# Whole-proteome effects of a covalent vinyl phosphonamidate BTK PROTAC in human Ramos cells

Compound 14 is a proteolysis-targeting chimera that joins an Ibrutinib-like BTK ligand, carrying a vinyl phosphonamidate cysteine-reactive group, to pomalidomide, which recruits the cereblon E3 ubiquitin ligase. By bringing BTK close to the ligase it is meant to mark BTK for proteasomal destruction. Ramos Burkitt lymphoma cells were treated with 0.625 µM of the degrader or with DMSO for 24 hours, and whole-cell proteomes were compared.

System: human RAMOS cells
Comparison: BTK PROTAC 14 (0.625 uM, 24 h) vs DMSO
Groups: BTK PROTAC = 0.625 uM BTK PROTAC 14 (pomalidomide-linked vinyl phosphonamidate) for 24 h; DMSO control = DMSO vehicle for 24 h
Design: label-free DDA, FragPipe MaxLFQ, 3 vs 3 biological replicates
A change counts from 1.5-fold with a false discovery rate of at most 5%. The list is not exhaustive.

Of 4077 proteins tested, none was higher and 2 lower in “BTK PROTAC” than in “DMSO control”.

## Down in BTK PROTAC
Tyrosine-protein kinase BTK (BTK) [Q06187]: 2.4×, q=0.0008
Tyrosine-protein kinase CSK (CSK) [P41240]: 1.6×, q=0.02

BTK shows the largest decrease, consistent with targeted degradation. CSK, a tyrosine kinase reported among Ibrutinib's off-targets, also falls, but less than BTK.